Homo sapiens ARID1A (AT-rich interactive domain-containing protein 1A) [O14497] (entries 1 to 262 of 786)

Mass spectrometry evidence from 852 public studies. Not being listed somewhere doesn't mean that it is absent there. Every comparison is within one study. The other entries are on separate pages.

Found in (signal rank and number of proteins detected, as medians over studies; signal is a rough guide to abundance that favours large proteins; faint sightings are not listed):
JJN-3 cells: #220 of 8400 (1 study)
D283 Med cells: #250 of 9600 (1 study)
iPSC-derived neuronal cells: #270 of 7600 (1 study)
KBM-7 cells: #280 of 7500 (1 study)
iPSC-derived neural cells: #340 of 8300 (1 study)
cultured breast cell line: #340 of 6900 (1 study)
NCI-H929 cells: #440 of 8500 (1 study)
embryoid bodies: #420 of 7200 (1 study)
TEX cells: #470 of 6800 (1 study)
DKFZ-BT66 cells: #460 of 5700 (1 study)
NALM-6 cells: #590 of 8100 (1 study)
OCI-Ly1 cells: #600 of 7900 (1 study)
embryonic stem cells: #610 of 7100 (6 studies, 470 to 2700)
SCC13 cells: #510 of 4400 (1 study)
LM2 cells: #680 of 7400 (1 study)
DKFZ-BT40 cells: #680 of 5600 (1 study)
RC-K8 cells: #810 of 7800 (1 study)
urothelial cells (Homo sapiens with BK polyomavirus): #810 of 7500 (1 study)
BT-20 cells: #850 of 8100 (1 study)
CD34+ hematopoietic stem/progenitor cells: #800 of 7000 (1 study)
acute myeloid leukemia cells: #640 of 4300 (1 study)
renal proximal tubular epithelial cells (Homo sapiens with BK polyomavirus): #850 of 7500 (1 study)
MOLT-4 cells: #740 of 5600 (2 studies, 460 to 1000)
mammary xenograft tumor (Homo sapiens with Mus musculus): #900 of 8100 (1 study)
urothelial cells: #900 of 7500 (1 study)
B cells: #730 of 4900 (2 studies, 590 to 870)
stem cell-derived cerebral organoids: #810 of 5600 (1 study)
MD55A3 cells: #970 of 7700 (1 study)
P12-ICHIKAWA cells: #640 of 3300 (1 study)
THP-1 macrophages (Homo sapiens with Vaccinia virus): #950 of 7200 (1 study)
MEL202 R625G-DEG cells: #1000 of 7900 (1 study)
1321N1 cells: #1200 of 11000 (1 study)
renal proximal tubular epithelial cells: #1000 of 7500 (1 study)
fibroblasts (Homo sapiens with Murine respirovirus): #1000 of 7300 (1 study)
KARPAS-45 cells: #680 of 3400 (1 study)
HLE-B3 cells: #820 of 4600 (1 study)
KMS-34 cells: #840 of 4700 (1 study)
NT2-D1 cells: #870 of 4800 (1 study)
LOUCY cells: #760 of 3600 (1 study)
SK-N-BE(2) cells (Homo sapiens with Human alphaherpesvirus 3): #940 of 5600 (1 study)
ALL-SIL cells: #730 of 3300 (1 study)
K029A cells: #1000 of 6600 (1 study)
H9 embryonic stem cells: #870 of 4600 (1 study)
1BR3-hTERT cells: #1100 of 7400 (1 study)
RH36 cells: #870 of 4300 (1 study)
medulloblastoma tumor: #1200 of 8300 (1 study)
VCaP cells: #1100 of 6300 (2 studies, 1000 to 1100)
head and neck squamous cell carcinoma tumor: #1300 of 9200 (1 study)
293T cells (Homo sapiens with Severe acute respiratory syndrome coronavirus 2): #1200 of 7600 (1 study)
spleen: #790 of 3200 (1 study)
NCI-H1568 cells: #1200 of 7200 (1 study)
TIG-3 cells: #1200 of 6700 (1 study)
giant cell tumor of bone cells: #1200 of 7000 (1 study)
Huh7 cells (Homo sapiens with MERS coronavirus): #1200 of 6900 (1 study)
Patu-T cells: #750 of 2800 (1 study)
HPB-ALL cells: #820 of 3200 (1 study)
Ewing sarcoma cells: #1200 of 7300 (1 study)
medulloblastoma: #1300 of 7700 (2 studies, 1200 to 1400)
lymphoblastoid cells: #880 of 3600 (2 studies, 350 to 1400)
induced pluripotent stem cells: #1200 of 7200 (19 studies, middle half 890 to 1600)
tumor: #1200 of 6200 (1 study)
BT-549 cells: #1200 of 7000 (3 studies, 690 to 1600)
CD4+ T cells: #1300 of 7700 (3 studies, 1300 to 2000)
Hep3B2.1-7 cells: #1200 of 6600 (1 study)
neural progenitor cells: #1200 of 6500 (4 studies, 950 to 1400)
peripheral blood AML blasts: #1100 of 5500 (1 study)
LP-1 cells: #1400 of 8100 (1 study)
peripheral blood mononuclear cells: #1200 of 6100 (4 studies, 630 to 3400)
CCRF-CEM cells: #920 of 3600 (1 study)
iPS cells: #880 of 3400 (5 studies, 740 to 2300)
GP2d cells: #1200 of 6200 (1 study)
Ewing sarcoma xenograft tumors (Homo sapiens with Mus musculus): #1100 of 5600 (1 study)
PEER cells: #900 of 3400 (1 study)
A549 cells (Homo sapiens with Simian adenovirus Y25 with Severe acute respiratory syndrome coronavirus 2): #1200 of 6400 (1 study)
N/TERT-1 keratinocytes: #1300 of 6900 (1 study)
RS4;11 cells: #1200 of 5800 (1 study)
Calu-3 cells: #1300 of 7400 (2 studies, 1100 to 1600)
diffuse intrinsic pontine glioma cells: #790 of 2600 (1 study)
naive pluripotent stem cells: #1000 of 4300 (1 study)
A549-hACE2 cells (Homo sapiens with Severe acute respiratory syndrome coronavirus 2): #1300 of 6700 (1 study)
HFFF-TERT fibroblasts (Homo sapiens with Human betaherpesvirus 5): #1300 of 7000 (2 studies, 700 to 1900)
T-ALL cells: #1100 of 4800 (2 studies, 950 to 1200)
HSB-2 cells: #920 of 3300 (1 study)
iPSC-derived podocytes: #930 of 3400 (1 study)
AML blasts: #1100 of 5000 (1 study)
MOLT-16 cells: #920 of 3400 (1 study)
OMM2.3 cells: #920 of 3300 (1 study)
pleura: #1200 of 5500 (1 study)
peripheral blood leukemia cells: #1200 of 5600 (3 studies, 1100 to 1400)
HT-1080 cells: #1500 of 8200 (3 studies, 1200 to 2100)
A549-hACE2 cells: #1300 of 6700 (1 study)
SH-SY5Y cells: #1400 of 7300 (14 studies, middle half 960 to 2100)
induced neurons: #1300 of 6700 (4 studies, 1300 to 2000)
osteosarcoma cells: #1400 of 7100 (1 study)
CD4+CCR6+ T cells: #1200 of 5000 (1 study)
Huh7 cells (Homo sapiens with SARS coronavirus): #1300 of 6500 (1 study)
iPSC-derived retinal pigment epithelium: #1400 of 7600 (1 study)
lentoid bodies: #1500 of 8700 (1 study)
TT cells: #1500 of 8100 (1 study)
MUTZ-3 cells: #1100 of 4200 (1 study)
peripheral blood leukocytes: #1100 of 4100 (1 study)
LNCaP AI cells: #1400 of 6700 (1 study)
HFFF-TERT fibroblasts (Homo sapiens with Vaccinia virus): #1400 of 6900 (2 studies, 920 to 1900)
neuroblastoma cells: #880 of 2700 (2 studies, 800 to 960)
HAP1 cells: #1400 of 7000 (12 studies, middle half 930 to 2400)
iPSC-derived cardiac cells: #1400 of 6800 (1 study)
MAST109 cells: #1600 of 8700 (1 study)
HFFF-TERT fibroblasts: #1400 of 6900 (2 studies, 940 to 1900)
IMR-32 cells: #960 of 3200 (1 study)
LS180 cells: #1800 of 11000 (1 study)
pluripotent stem cell-derived neurons: #1100 of 4100 (1 study)
PL-21 cells: #1300 of 5700 (1 study)
neural stem cell spheroids: #900 of 2600 (1 study)
EOL-1 cells: #1300 of 5900 (1 study)
Jurkat cells: #1400 of 6200 (17 studies, middle half 1100 to 1700)
KYSE-270 cells: #1600 of 8300 (1 study)
cultured cancer cells: #1600 of 8300 (1 study)
JeKo-1 cells: #1300 of 5500 (1 study)
cervical squamous cell carcinoma cells: #1400 of 6300 (1 study)
Mast97 cells: #1700 of 8700 (1 study)
ME-1 cells: #1400 of 5800 (1 study)
NCI-H23 cells: #1400 of 6100 (2 studies, 1000 to 1800)
U1 cells (Homo sapiens with Human immunodeficiency virus 1): #1400 of 6400 (1 study)
NT2 cells: #1400 of 6100 (2 studies, 720 to 2100)
SU.86.86 cells: #1600 of 7900 (1 study)
OPM-2 cells: #1600 of 8100 (1 study)
HFFF2 cells (Homo sapiens with Human betaherpesvirus 5): #1500 of 6800 (1 study)
Huh7 cells (Homo sapiens with Severe acute respiratory syndrome coronavirus 2): #1400 of 5900 (2 studies, 1100 to 1700)
HBLAK cells: #910 of 2400 (1 study)
SEM cells: #1700 of 8100 (1 study)
KCNR cells: #1700 of 8700 (1 study)
Mono-Mac-6 cells: #1400 of 6000 (1 study)
MM6 cells: #1400 of 5900 (1 study)
OCI-AML5 cells: #1400 of 5900 (1 study)
HEL92.1.7 cells: #1400 of 5800 (1 study)
Burkitt lymphoma tumor: #1300 of 4900 (1 study)
T2 cells: #1300 of 4700 (1 study)
293T cells: #1400 of 5400 (2 studies, 1200 to 1600)
UT-7 cells: #1500 of 5900 (1 study)
SKM-1 cells: #1500 of 6000 (1 study)
A673 cells: #1500 of 5900 (2 studies, 1100 to 1800)
neurons: #1500 of 5800 (1 study)
prostate tumor orthograft (Homo sapiens with Mus musculus): #1100 of 3100 (1 study)
brainstem organoids: #1100 of 3000 (1 study)
double-positive cells: #1500 of 5800 (1 study)
SIG-M5 cells: #1500 of 5800 (1 study)
Huh7 cells: #1700 of 7400 (9 studies, middle half 1300 to 3100)
PLB-985 cells: #1500 of 5900 (1 study)
thymus: #1100 of 3100 (1 study)
PeTa cells: #1200 of 3700 (1 study)
SD-1 cells: #1500 of 5700 (1 study)
hepatic progenitor cells: #1100 of 3400 (1 study)
SK-MEL-28 cells: #2000 of 11000 (1 study)
cortical plate: #1000 of 2600 (1 study)
HCT-15 cells: #1500 of 5900 (2 studies, 1200 to 1900)
HUVEC-CS cells: #1500 of 5900 (1 study)
iPSC-derived cardioids: #1300 of 4600 (1 study)
U937 cells: #1500 of 5400 (6 studies, 490 to 2100)
SW620 cells: #1600 of 6500 (5 studies, 1400 to 3100)
iPSC-derived midbrain progenitor cells: #1600 of 6700 (1 study)
ABC-1 cells: #1200 of 3300 (1 study)
mammary epithelial and breast cancer cell lines: #1300 of 4300 (1 study)
NBL-S cells: #1300 of 3900 (1 study)
astrocytes (Homo sapiens with Human immunodeficiency virus 1 with Severe acute respiratory syndrome coronavirus 2): #1500 of 5600 (1 study)
SNU-423 cells: #1700 of 6600 (1 study)
U2OS cells: #1700 of 6400 (13 studies, middle half 1400 to 2700)
HBEC3-KT cells: #1400 of 4600 (1 study)
MM.1S cells: #1600 of 5600 (8 studies, middle half 1200 to 2100)
Merkel cell carcinoma xenograft tumor (Homo sapiens with Mus musculus): #2200 of 11000 (1 study)
naive T cells: #1500 of 5400 (1 study)
Hs 578T cells: #1600 of 5600 (2 studies, 720 to 2400)
pancreatic neuroendocrine neoplasm: #1800 of 7000 (1 study)
telencephalic organoids: #1600 of 5900 (1 study)
luminal progenitor cells: #1600 of 5800 (1 study)
HaCaT cells (Homo sapiens with Human alphaherpesvirus 1): #1600 of 5800 (1 study)
mesangial cells: #1800 of 6800 (1 study)
KG-1a cells: #1600 of 6000 (1 study)
Calu-3 cells (Homo sapiens with Severe acute respiratory syndrome coronavirus 2): #1800 of 7400 (3 studies, 1100 to 2500)
A-498 cells: #1800 of 7400 (1 study)
fibroblasts (Homo sapiens with Human betaherpesvirus 5): #1800 of 6900 (1 study)
Flp-In T-REx 293 cells: #2000 of 8300 (1 study)
CD34+ bone marrow cells: #1400 of 4100 (1 study)
451Lu cells: #1400 of 4000 (1 study)
ACH-3P cells: #1100 of 2600 (1 study)
memory T cells: #1600 of 5500 (1 study)
Kasumi-1 cells: #1500 of 4500 (3 studies, 890 to 2000)
pancreatic cancer cell lines: #1300 of 3500 (1 study)
skin fibroblasts: #1800 of 6500 (2 studies, 1100 to 2500)
pancreatic duct-like organoids: #1600 of 5200 (2 studies, 1200 to 2000)
MV4-11 cells: #1800 of 6300 (6 studies, 1200 to 2600)
astrocytes (Homo sapiens with Severe acute respiratory syndrome coronavirus 2): #1600 of 5600 (1 study)
KG-1 cells: #1700 of 6000 (1 study)
GSC456 glioblastoma stem cells: #1800 of 7000 (1 study)
WaGa cells (Homo sapiens with Merkel cell polyomavirus): #1400 of 4200 (1 study)
BJ-5ta cells: #1800 of 6400 (1 study)
NCI-H660 cells: #2200 of 9500 (1 study)
SUP-T1 cells: #1200 of 2700 (2 studies, 800 to 1500)
H1688 cells: #1100 of 2200 (1 study)
GAMG cells: #1900 of 7000 (2 studies, 1700 to 2000)
SK-N-BE(2) cells: #1800 of 6600 (2 studies, 860 to 2800)
HEL cells: #1700 of 5500 (1 study)
ventricular zone: #1200 of 2600 (1 study)
ERα-CALUX cells: #1600 of 4700 (1 study)
pancreatic cancer cells: #1800 of 6300 (1 study)
urothelial tumoroids: #1400 of 3800 (1 study)
A375 cells: #1800 of 6000 (13 studies, middle half 1400 to 2200)
HPAC cells: #1800 of 6100 (1 study)
trophectoderm-like cells: #2200 of 8600 (1 study)
SF188 cells: #1200 of 2800 (1 study)
RPMI-8226 cells: #1800 of 6200 (2 studies, 940 to 2800)
neural stem cells: #2200 of 8400 (2 studies, 1400 to 2900)
VL-17A cells: #1800 of 6100 (1 study)
HMC3 cells: #2100 of 8100 (2 studies, 1900 to 2400)
H441 cells: #2100 of 7600 (3 studies, 1500 to 3500)
THP-1 cells (Homo sapiens with Semliki Forest virus): #1700 of 4900 (1 study)
HCT116 cells: #1800 of 5700 (28 studies, middle half 1400 to 2300)
foreskin fibroblasts: #2000 of 7200 (1 study)
hESC-derived organoids: #2000 of 7200 (1 study)
SaOS-2 cells: #1800 of 5400 (2 studies, 1700 to 1800)
HFFF2 cells: #2000 of 6700 (1 study)
K562 cells: #1800 of 5900 (23 studies, middle half 1300 to 2200)
HL-60 cells: #1700 of 4800 (4 studies, 670 to 2000)
HK-2 cells (Homo sapiens with Severe acute respiratory syndrome coronavirus 2): #1600 of 4300 (1 study)
CHME3 cells: #1500 of 3800 (1 study)
THP-1 macrophages: #1800 of 5500 (5 studies, 880 to 3300)
esophagus: #1800 of 5800 (3 studies, 800 to 3100)
hTERT RPE-1 cells: #2100 of 7800 (2 studies, 1400 to 2900)
HCCLM3 cells: #1900 of 5800 (1 study)
gastric cancer cell lines: #2100 of 7500 (1 study)
cerebral organoids: #1900 of 6100 (7 studies, 1100 to 3100)
activated CD4+ T cells: #1500 of 3400 (1 study)
neutrophils: #1300 of 2700 (2 studies, 540 to 2100)
OECM-1 cells: #2000 of 6700 (1 study)
iPSC-derived cardiomyocytes: #1900 of 6000 (7 studies, 910 to 2700)
kidney tubular epithelial cells: #2400 of 9200 (1 study)
colon cancer cells: #1900 of 6100 (1 study)
MKL-1 cells (Homo sapiens with Merkel cell polyomavirus): #1600 of 3900 (1 study)
CD3+ T cells: #1400 of 3100 (1 study)
induced regulatory T cells: #1500 of 3500 (1 study)
RD cells: #2200 of 7700 (2 studies, 1100 to 3300)
MOLM-13 cells: #1700 of 4800 (4 studies, 1100 to 3000)
SW480 and SW620 cells: #1500 of 3700 (1 study)
mesenchymal stem cells: #2100 of 6900 (2 studies, 1900 to 2300)
WM239A cells: #2100 of 7200 (1 study)
metastatic pancreatic ductal adenocarcinoma tumor: #2100 of 7000 (1 study)
DLD-1 cells: #1600 of 4200 (8 studies, middle half 1400 to 1900)
HSMM-C3 cells: #1600 of 4100 (1 study)
colorectal cancer organoids: #2000 of 6300 (2 studies, 1600 to 2400)
THP-1 cells: #1900 of 5500 (14 studies, middle half 1500 to 2400)
hepatocyte-like cells: #1500 of 3300 (1 study)
iPSC-derived cortical neurons: #1900 of 5500 (2 studies)
NB4 cells: #1800 of 4900 (2 studies, 1600 to 2000)
AC16 cells (Homo sapiens with Severe acute respiratory syndrome coronavirus 2): #1700 of 4400 (1 study)
iPSC-derived microglia: #2100 of 6700 (2 studies, 1300 to 3000)
KM12L4a cells: #1900 of 5600 (1 study)
bone marrow mesenchymal stem cells: #2200 of 7100 (1 study)
bone marrow plasma cells: #1800 of 4900 (2 studies, 960 to 2700)
HEK293T cells: #2000 of 6000 (32 studies, middle half 1400 to 2700)
SUM159PT cells: #2000 of 5600 (5 studies, 1100 to 3600)
NB1 cells: #2400 of 8300 (2 studies, 1400 to 3300)
MCF7 and T47D cells: #2300 of 7400 (1 study)
UM-UC-3 cells: #1900 of 5200 (1 study)